Kynurenine 3-monooxygenase (nic-3), Neurospora crassa

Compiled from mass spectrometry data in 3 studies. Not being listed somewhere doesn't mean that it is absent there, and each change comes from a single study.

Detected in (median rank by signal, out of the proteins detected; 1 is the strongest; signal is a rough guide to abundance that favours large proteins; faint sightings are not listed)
- conidia  no. 860 of 3600 (1 study)
- cultured cells  no. 1200 of 3200 (2 studies, 920 to 1400)
- mycelium  no. 1300 of 3600 (1 study)